# Plasmodium falciparum PF3D7_1368100 – 26S proteasome regulatory subunit RPN11, putative

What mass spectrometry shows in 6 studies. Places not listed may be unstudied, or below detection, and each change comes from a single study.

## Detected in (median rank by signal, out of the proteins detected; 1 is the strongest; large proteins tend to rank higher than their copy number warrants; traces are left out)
• asexual blood stage (Plasmodium falciparum with Homo sapiens) | rank 340 of 5900 (1 study)
• cultured cells (Plasmodium falciparum with Homo sapiens) | rank 370 of 2500 (1 study)
• stage V gametocytes | rank 420 of 2300 (1 study)
• cultured cells | rank 550 of 3500 (3 studies, 300 to 830)
• gametocytes | rank 770 of 4300 (1 study)